## Pseudomonas aeruginosa Methyltransf_25 domain-containing protein (PA14_37510) [A0A0H2Z9D8]

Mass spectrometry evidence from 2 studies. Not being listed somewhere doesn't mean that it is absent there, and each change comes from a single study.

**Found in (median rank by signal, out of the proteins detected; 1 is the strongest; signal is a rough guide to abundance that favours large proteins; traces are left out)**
  cultured cells; rank 2500 of 4400 (1 study)

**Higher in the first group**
  Pseudomonas aeruginosa PA14 liquid cultures | 10 h vs 1 h of growth | 2.5-fold (n=4)

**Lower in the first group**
  Pseudomonas aeruginosa UCBPP-PA14 cells in MOPS minimal medium | 24 h carbon starvation (after nitrogen starvation) vs 48 h nitrogen starvation | 2.7-fold (n=4)
  Pseudomonas aeruginosa UCBPP-PA14 cells in MOPS minimal medium | nutrient-replete growth vs 48 h nitrogen starvation | 1.8-fold (n=4)